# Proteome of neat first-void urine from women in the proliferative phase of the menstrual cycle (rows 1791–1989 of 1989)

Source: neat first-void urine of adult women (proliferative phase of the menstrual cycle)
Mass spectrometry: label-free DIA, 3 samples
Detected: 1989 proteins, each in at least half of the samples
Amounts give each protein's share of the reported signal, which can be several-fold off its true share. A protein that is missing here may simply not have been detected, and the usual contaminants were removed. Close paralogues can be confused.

1791. Mitogen-activated protein kinase 14 (MAPK14)	6.4 ppm
1792. Ras-related protein Rab-9A (RAB9A)	6.4 ppm
1793. Plakophilin-3 (PKP3)	6.4 ppm, detected in 2 of 3
1794. Rabankyrin-5 (ANKFY1)	6.3 ppm
1795. ADP-ribosylation factor 3 (ARF3/ARF1)	6.3 ppm
1796. Trifunctional enzyme subunit alpha, mitochondrial (HADHA)	6.3 ppm
1797. Proteasome subunit beta type-2 (PSMB2)	6.3 ppm
1798. Centrosomal protein of 152 kDa (CEP152)	6.3 ppm
1799. Glucose-6-phosphate 1-dehydrogenase (G6PD)	6.3 ppm
1800. Complement component C8 gamma chain (C8G)	6.3 ppm
1801. Eosinophil cationic protein (RNASE3)	6.3 ppm, detected in 2 of 3
1802. Deoxyribonuclease-1-like 1 (DNASE1L1)	6.3 ppm
1803. Regucalcin (RGN)	6.2 ppm
1804. NSFL1 cofactor p47 (NSFL1C)	6.2 ppm
1805. Ribosome-binding protein 1 (RRBP1)	6.2 ppm
1806. Guanylate cyclase activator 2B (GUCA2B)	6.2 ppm
1807. 26S proteasome regulatory subunit 7 (PSMC2)	6.1 ppm
1808. Astrocytic phosphoprotein PEA-15 (PEA15)	6.1 ppm
1809. Tyrosine-protein kinase Mer (MERTK)	6.1 ppm
1810. Adenine phosphoribosyltransferase (APRT)	6.1 ppm
1811. 26S proteasome non-ATPase regulatory subunit 11 (PSMD11)	6.1 ppm
1812. SREBP regulating gene protein (SPRING1)	6.1 ppm
1813. Ectonucleoside triphosphate diphosphohydrolase 6 (ENTPD6)	6 ppm
1814. Tyrosine-protein kinase Lyn (LYN)	6 ppm
1815. Leucine-rich repeat transmembrane protein FLRT1 (FLRT1)	6 ppm, detected in 2 of 3
1816. Sorting nexin-3 (SNX3)	6 ppm
1817. IgG receptor FcRn large subunit p51 (FCGRT)	6 ppm
1818. Adenylate kinase 2, mitochondrial (AK2)	5.9 ppm
1819. Fibrinogen-like protein 1 (FGL1)	5.9 ppm
1820. Pleckstrin homology domain-containing family B member 1 (PLEKHB1)	5.9 ppm
1821. Glutathione S-transferase Mu 2 (GSTM2)	5.9 ppm
1822. Acidic leucine-rich nuclear phosphoprotein 32 family member A (ANP32A)	5.9 ppm, detected in 2 of 3
1823. Spectrin alpha chain, non-erythrocytic 1 (SPTAN1)	5.9 ppm
1824. Bifunctional glutamate/proline--tRNA ligase (EPRS1)	5.8 ppm, detected in 2 of 3
1825. CXXC motif containing zinc binding protein (CZIB)	5.8 ppm
1826. Complement C1q tumor necrosis factor-related protein 5 (C1QTNF5)	5.8 ppm, detected in 2 of 3
1827. 1-phosphatidylinositol 4,5-bisphosphate phosphodiesterase gamma-2 (PLCG2)	5.7 ppm, detected in 2 of 3
1828. Vacuolar protein-sorting-associated protein 36 (VPS36)	5.7 ppm
1829. Allograft inflammatory factor 1-like (AIF1L)	5.7 ppm
1830. Heat shock protein beta-8 (HSPB8)	5.6 ppm
1831. Protein phosphatase 1 regulatory subunit 7 (PPP1R7)	5.6 ppm
1832. Serine/threonine-protein phosphatase 2A 55 kDa regulatory subunit B alpha isoform (PPP2R2A)	5.6 ppm
1833. Nuclear pore complex protein Nup98-Nup96 (NUP98)	5.6 ppm, detected in 2 of 3
1834. Multiple epidermal growth factor-like domains protein 6 (MEGF6)	5.6 ppm
1835. Collagen triple helix repeat-containing protein 1 (CTHRC1)	5.6 ppm, detected in 2 of 3
1836. Nck-associated protein 1 (NCKAP1)	5.5 ppm
1837. Interleukin-1 receptor type 1 (IL1R1)	5.5 ppm
1838. Pleckstrin homology domain-containing family B member 2 (PLEKHB2)	5.5 ppm
1839. UDP-GlcNAc:betaGal beta-1,3-N-acetylglucosaminyltransferase 8 (B3GNT8)	5.4 ppm
1840. Aconitate hydratase, mitochondrial (ACO2)	5.4 ppm
1841. 26S proteasome non-ATPase regulatory subunit 4 (PSMD4)	5.3 ppm
1842. Large ribosomal subunit protein eL34 (RPL34)	5.3 ppm
1843. Large ribosomal subunit protein uL10 (RPLP0)	5.3 ppm, detected in 2 of 3
1844. PDZ domain-containing protein GIPC2 (GIPC2)	5.3 ppm
1845. Complement C1q subcomponent subunit B (C1QB)	5.3 ppm, detected in 2 of 3
1846. 3'(2'),5'-bisphosphate nucleotidase 1 (BPNT1)	5.3 ppm
1847. Heterogeneous nuclear ribonucleoproteins A2/B1 (HNRNPA2B1)	5.3 ppm
1848. ATP-dependent RNA helicase DDX3X (DDX3X)	5.2 ppm, detected in 2 of 3
1849. Serine/threonine-protein kinase PAK 4 (PAK4)	5.2 ppm, detected in 2 of 3
1850. Guanine nucleotide-binding protein G(I)/G(S)/G(O) subunit gamma-5 (GNG5)	5.2 ppm
1851. Lymphocyte antigen 75 (LY75)	5.2 ppm
1852. Ladinin-1 (LAD1)	5.2 ppm, detected in 2 of 3
1853. Clusterin-like protein 1 (CLUL1)	5.1 ppm
1854. Annexin A10 (ANXA10)	5.1 ppm, detected in 2 of 3
1855. Serine/threonine-protein kinase STK11 (STK11)	5.1 ppm
1856. V-type proton ATPase subunit C 2 (ATP6V1C2)	5.1 ppm, detected in 2 of 3
1857. Zyxin (ZYX)	5 ppm, detected in 2 of 3
1858. Neuropilin-2 (NRP2)	5 ppm
1859. Cysteine-rich protein 2 (CRIP2)	5 ppm, detected in 2 of 3
1860. Epidermal growth factor receptor (EGFR)	4.9 ppm
1861. Alpha-actinin-1 (ACTN1)	4.9 ppm
1862. Phospholysine phosphohistidine inorganic pyrophosphate phosphatase (LHPP)	4.9 ppm
1863. Tartrate-resistant acid phosphatase type 5 (ACP5)	4.9 ppm
1864. Sepiapterin reductase (SPR)	4.8 ppm
1865. Plasma kallikrein (KLKB1)	4.8 ppm, detected in 2 of 3
1866. Copine-1 (CPNE1)	4.8 ppm
1867. Small ribosomal subunit protein uS3 (RPS3)	4.8 ppm, detected in 2 of 3
1868. T cell receptor beta constant 2 (TRBC2/TRBC1/TRB)	4.8 ppm
1869. Tight junction protein 2 (TJP2)	4.8 ppm, detected in 2 of 3
1870. cAMP-dependent protein kinase type I-alpha regulatory subunit (PRKAR1A)	4.7 ppm
1871. Small integral membrane protein 24 (SMIM24)	4.7 ppm
1872. Beta-Ala-His dipeptidase (CNDP1)	4.6 ppm
1873. Large ribosomal subunit protein eL38 (RPL38)	4.6 ppm, detected in 2 of 3
1874. Myelin protein P0 (MPZ)	4.6 ppm, detected in 2 of 3
1875. MHC class I polypeptide-related sequence A (MICA)	4.6 ppm, detected in 2 of 3
1876. Follistatin-related protein 4 (FSTL4)	4.5 ppm, detected in 2 of 3
1877. Disintegrin and metalloproteinase domain-containing protein 22 (ADAM22)	4.5 ppm
1878. Protein PALS1 (PALS1)	4.5 ppm, detected in 2 of 3
1879. Coatomer subunit alpha (COPA)	4.5 ppm
1880. Polypyrimidine tract-binding protein 1 (PTBP1)	4.5 ppm, detected in 2 of 3
1881. Phospholipid transfer protein (PLTP)	4.5 ppm
1882. Platelet-derived growth factor subunit A (PDGFA)	4.5 ppm, detected in 2 of 3
1883. Aspartoacylase (ASPA)	4.4 ppm, detected in 2 of 3
1884. Heterogeneous nuclear ribonucleoprotein M (HNRNPM)	4.4 ppm, detected in 2 of 3
1885. CD99 antigen-like protein 2 (CD99L2)	4.4 ppm
1886. Small ribosomal subunit protein eS12 (RPS12)	4.4 ppm, detected in 2 of 3
1887. 26S proteasome non-ATPase regulatory subunit 1 (PSMD1)	4.3 ppm, detected in 2 of 3
1888. Proteasome subunit beta type-3 (PSMB3)	4.3 ppm, detected in 2 of 3
1889. Heterogeneous nuclear ribonucleoprotein H (HNRNPH1)	4.3 ppm, detected in 2 of 3
1890. Rho GTPase-activating protein 18 (ARHGAP18)	4.3 ppm, detected in 2 of 3
1891. Agouti-related protein (AGRP)	4.3 ppm
1892. Sodium/nucleoside cotransporter 1 (SLC28A1)	4.2 ppm
1893. MAM domain-containing protein 2 (MAMDC2)	4.2 ppm, detected in 2 of 3
1894. Haloacid dehalogenase-like hydrolase domain-containing protein 2 (HDHD2)	4.2 ppm
1895. Leucine-rich repeat serine/threonine-protein kinase 2 (LRRK2)	4.2 ppm
1896. Small ribosomal subunit protein eS27 (RPS27)	4.2 ppm, detected in 2 of 3
1897. Secernin-1 (SCRN1)	4.2 ppm
1898. Nucleobindin-2 (NUCB2)	4.1 ppm
1899. Phospholipase A1 member A (PLA1A)	4.1 ppm, detected in 2 of 3
1900. 3-hydroxyisobutyryl-CoA hydrolase, mitochondrial (HIBCH)	4.1 ppm
1901. Galactosylceramide sulfotransferase (GAL3ST1)	4.1 ppm
1902. 26S proteasome regulatory subunit 4 (PSMC1)	4 ppm, detected in 2 of 3
1903. Mimecan (OGN)	4 ppm, detected in 2 of 3
1904. Serine/threonine-protein phosphatase PP1-alpha catalytic subunit (PPP1CA)	4 ppm
1905. Solute carrier family 15 member 2 (SLC15A2)	3.9 ppm, detected in 2 of 3
1906. Organic anion transporter 3 (SLC22A8)	3.9 ppm
1907. WW domain-binding protein 2 (WBP2)	3.9 ppm, detected in 2 of 3
1908. Galectin-1 (LGALS1)	3.9 ppm
1909. Glia-derived nexin (SERPINE2)	3.9 ppm
1910. Apolipoprotein A-V (APOA5)	3.9 ppm, detected in 2 of 3
1911. Interleukin-36 gamma (IL36G)	3.8 ppm, detected in 2 of 3
1912. BTB/POZ domain-containing protein KCTD12 (KCTD12)	3.8 ppm, detected in 2 of 3
1913. Bifunctional phosphoribosylaminoimidazole carboxylase/phosphoribosylaminoimidazole succinocarboxamide synthetase (PAICS)	3.8 ppm
1914. Platelet glycoprotein Ib beta chain (GP1BB)	3.8 ppm, detected in 2 of 3
1915. Large ribosomal subunit protein uL22 (RPL17)	3.8 ppm, detected in 2 of 3
1916. Integrin beta-2 (ITGB2)	3.8 ppm, detected in 2 of 3
1917. Large ribosomal subunit protein uL30 (RPL7)	3.7 ppm, detected in 2 of 3
1918. Low-density lipoprotein receptor-related protein 11 (LRP11)	3.7 ppm
1919. Catenin delta-1 (CTNND1)	3.7 ppm, detected in 2 of 3
1920. EF-hand domain-containing protein D2 (EFHD2)	3.7 ppm, detected in 2 of 3
1921. Protocadherin alpha-10 (PCDHA10)	3.7 ppm
1922. Oligoribonuclease, mitochondrial (REXO2)	3.6 ppm, detected in 2 of 3
1923. Large ribosomal subunit protein uL2 (RPL8)	3.6 ppm, detected in 2 of 3
1924. Kynurenine formamidase (AFMID)	3.6 ppm
1925. Spectrin beta chain, non-erythrocytic 1 (SPTBN1)	3.6 ppm, detected in 2 of 3
1926. Unconventional myosin-Ib (MYO1B)	3.5 ppm
1927. Phosphoacetylglucosamine mutase (PGM3)	3.5 ppm
1928. NADP-dependent malic enzyme (ME1)	3.5 ppm, detected in 2 of 3
1929. Small ribosomal subunit protein uS10 (RPS20)	3.4 ppm, detected in 2 of 3
1930. Dolichyl-diphosphooligosaccharide--protein glycosyltransferase 48 kDa subunit (DDOST)	3.4 ppm, detected in 2 of 3
1931. ER lumen protein-retaining receptor 2 (KDELR2)	3.4 ppm, detected in 2 of 3
1932. Mesencephalic astrocyte-derived neurotrophic factor (MANF)	3.4 ppm
1933. Large ribosomal subunit protein uL3 (RPL3)	3.3 ppm, detected in 2 of 3
1934. Polypeptide N-acetylgalactosaminyltransferase 1 (GALNT1)	3.3 ppm
1935. Peroxisomal multifunctional enzyme type 2 (HSD17B4)	3.3 ppm
1936. Large ribosomal subunit protein eL18 (RPL18)	3.3 ppm, detected in 2 of 3
1937. DnaJ homolog subfamily A member 2 (DNAJA2)	3.2 ppm
1938. Alpha-soluble NSF attachment protein (NAPA)	3.2 ppm
1939. Kinesin-like protein KIF1B (KIF1B)	3.2 ppm, detected in 2 of 3
1940. Coatomer subunit gamma-1 (COPG1)	3.2 ppm
1941. Kallikrein-8 (KLK8)	3.1 ppm, detected in 2 of 3
1942. Chitotriosidase-1 (CHIT1)	3.1 ppm
1943. Osteoclast-stimulating factor 1 (OSTF1)	3 ppm, detected in 2 of 3
1944. Alpha-2-macroglobulin receptor-associated protein (LRPAP1)	2.9 ppm, detected in 2 of 3
1945. Heat shock 70 kDa protein 4L (HSPA4L)	2.9 ppm, detected in 2 of 3
1946. Neurogenic locus notch homolog protein 1 (NOTCH1)	2.8 ppm
1947. Junctional adhesion molecule B (JAM2)	2.7 ppm
1948. Delta-1-pyrroline-5-carboxylate dehydrogenase, mitochondrial (ALDH4A1)	2.7 ppm, detected in 2 of 3
1949. V-type proton ATPase subunit d 2 (ATP6V0D2)	2.6 ppm, detected in 2 of 3
1950. Guanine nucleotide exchange factor VAV3 (VAV3)	2.6 ppm, detected in 2 of 3
1951. Multivesicular body subunit 12B (MVB12B)	2.6 ppm, detected in 2 of 3
1952. Clathrin interactor 1 (CLINT1)	2.6 ppm, detected in 2 of 3
1953. Heterogeneous nuclear ribonucleoprotein A1 (HNRNPA1)	2.6 ppm, detected in 2 of 3
1954. Procollagen-lysine,2-oxoglutarate 5-dioxygenase 1 (PLOD1)	2.6 ppm, detected in 2 of 3
1955. RNA-binding protein RO60 (RO60)	2.6 ppm, detected in 2 of 3
1956. Reticulocalbin-1 (RCN1)	2.6 ppm
1957. Beta-centractin (ACTR1B)	2.5 ppm, detected in 2 of 3
1958. Transferrin receptor protein 1 (TFRC)	2.5 ppm, detected in 2 of 3
1959. Uteroglobin (SCGB1A1)	2.4 ppm, detected in 2 of 3
1960. Protocadherin alpha-5 (PCDHA5)	2.4 ppm, detected in 2 of 3
1961. High mobility group protein B2 (HMGB2)	2.4 ppm, detected in 2 of 3
1962. E3 ubiquitin-protein ligase NEDD4-like (NEDD4L)	2.3 ppm, detected in 2 of 3
1963. Enoyl-CoA hydratase, mitochondrial (ECHS1)	2.3 ppm
1964. Tigger transposable element-derived protein 7 (TIGD7)	2.2 ppm, detected in 2 of 3
1965. Spastin (SPAST)	2.2 ppm, detected in 2 of 3
1966. Protein kinase C alpha type (PRKCA)	2.2 ppm
1967. Semaphorin-6C (SEMA6C)	2.2 ppm, detected in 2 of 3
1968. Proliferation-associated protein 2G4 (PA2G4)	2.2 ppm, detected in 2 of 3
1969. Ectonucleotide pyrophosphatase/phosphodiesterase family member 3 (ENPP3)	2.1 ppm, detected in 2 of 3
1970. Cysteine-rich secretory protein LCCL domain-containing 2 (CRISPLD2)	2.1 ppm, detected in 2 of 3
1971. Lamin-B1 (LMNB1)	2 ppm, detected in 2 of 3
1972. Protein S100-A12 (S100A12)	2 ppm, detected in 2 of 3
1973. Charged multivesicular body protein 4a (CHMP4A)	2 ppm, detected in 2 of 3
1974. Fc receptor-like protein 1 (FCRL1)	1.9 ppm, detected in 2 of 3
1975. AP-1 complex subunit beta-1 (AP1B1)	1.8 ppm, detected in 2 of 3
1976. Cdc42-interacting protein 4 (TRIP10)	1.8 ppm, detected in 2 of 3
1977. Ubiquitin-like modifier-activating enzyme 6 (UBA6)	1.7 ppm, detected in 2 of 3
1978. Transmembrane protease serine 11A (TMPRSS11A)	1.7 ppm, detected in 2 of 3
1979. Polypeptide N-acetylgalactosaminyltransferase 6 (GALNT6)	1.7 ppm, detected in 2 of 3
1980. Small ribosomal subunit protein eS4, X isoform (RPS4X)	1.6 ppm, detected in 2 of 3
1981. N-acetylglucosamine-1-phosphodiester alpha-N-acetylglucosaminidase (NAGPA)	1.5 ppm
1982. 26S proteasome non-ATPase regulatory subunit 13 (PSMD13)	1.5 ppm, detected in 2 of 3
1983. Glutamine--fructose-6-phosphate aminotransferase [isomerizing] 1 (GFPT1)	1.5 ppm, detected in 2 of 3
1984. ATP-sensitive inward rectifier potassium channel 1 (KCNJ1)	1.4 ppm, detected in 2 of 3
1985. Histone H2A type 2-B (H2AC21)	1.2 ppm, detected in 2 of 3
1986. Neurexin-1 (NRXN1)	1.2 ppm, detected in 2 of 3
1987. Polycystin-2 (PKD2)	1.2 ppm, detected in 2 of 3
1988. Complement component 1 Q subcomponent-binding protein, mitochondrial (C1QBP)	1.1 ppm, detected in 2 of 3
1989. Ribosomal protein S6 kinase alpha-3 (RPS6KA3/RPS6KA1/RPS6KA6)	0.9 ppm